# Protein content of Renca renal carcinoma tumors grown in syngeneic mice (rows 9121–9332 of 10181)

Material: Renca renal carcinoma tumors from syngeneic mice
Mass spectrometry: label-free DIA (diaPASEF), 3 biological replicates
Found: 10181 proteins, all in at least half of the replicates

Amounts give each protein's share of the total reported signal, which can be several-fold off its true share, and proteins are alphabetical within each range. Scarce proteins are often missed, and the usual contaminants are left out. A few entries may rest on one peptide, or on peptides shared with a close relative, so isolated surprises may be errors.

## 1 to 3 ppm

Aatk
Abca5
Abcb11
Aff1
Ajuba
Akap7
Antxr1
Apc
Aph1c
Arhgap31
Arhgef40
Arl10
Aste1
Atp13a4
Atp1b2
Atp6v0d2
Bub1
Cadm4
Ccdc174
Ccp110
Cct6b
Cdin1
Cdkl5
Cenpm
Cenps
Cep135
Cers4
Ces1f
Chsy3
Cilp
Clca2
Clec4e
Clstn1
Col6a6
Coq10b
Coro2a
Cpe
Crebrf
Cubn
Cyp11a1
Dcaf17
Dcun1d3
Dennd1c
Desi2
Dnmt3b
Dpep2
Dtwd1
Dtx4
Dusp4
Enpp2
Fam193a
Fam219b
Farp1
Fbrs
Fcrla
Fli1
Flt4
Fut10
Galnt6
Gas2l3
Gimap1
Gimap5/Gimap3
Gpank1
H3-5
Hacd4
Havcr2
Hbp1
Hnf1b
Hps4
Hspa12a
Id3
Ighmbp2
Ikzf5
Il13ra1
Il17rd
Il1r1
Ilrun
Ino80d
Ipp
Iqcj-Schip1/Schip1
Jade2
Jak2
Jam3
Kcnj8
Kctd21
Kdelr1
Kdm5b
Kel
Kif26b
Klf10
Klhdc10
Klhl12
Klhl24
Klhl26
Kmo
Lrp6
Lrrc75a
Lst1
Lyrm1
Lyrm9
Lzts3
Mcpt1
Mettl25
Mical3
Milr1
Mlxip
Mmp13
Mr1
Ms4a6d
Msantd4
Mterf1b/Mterf1a
Mtfmt
Mthfd2l
Mtmr4
Mus81
Myc
Myzap
Neil2
Nfya
Nlrp4c
Nlrp4e
Notch1
Nphp3
Nrxn2
Nucks1
Nudt22
Olfml2b
Otud5
P01750, Ig heavy chain V region 102
Paip2
Pcbp3
Pclaf
Pdcd1lg2
Pias3
Pid1
Pilra
Pkd1l1
Pkdcc
Pkp3
Podxl
Ppm1m
Ppp1r14c
Prdm8
Prkce
Prxl2c
Ptprf
Q149G0, UPF0561 protein C2orf68 homolog
Rab27b
Rasl12
Rassf4
Rbis
Rbl2
Rbm18
Rc3h2
Rexo1
Rfx3
Rhoj
Ric8b
Rilpl2
Rnf41
Rtel1
Saysd1
Sbf2
Scarf1
Scnm1
Selp
Senp5
Sfi1
Sh2b3
Shroom4
Six5
Skil
Slc45a4
Slc4a11
Slc7a11
Smim13
Smim15
Srr
Stap1
Stc2
Szrd1
Talpid3
Tamalin
Tbc1d14
Tcf3
Tex9
Tfr2
Ticrr
Tirap
Tlcd2
Tmem164
Tnfrsf14
Tnfsf12
Top3a
Traf5
Trem2
Trim44
Trim72
Trim8
Trpm6
Uroc1
Usp22
Usp42
Wdr53
Whamm
Wnk3
Zfand5
Zfp41
Zfp809
Zmiz2
Znf574
Znf608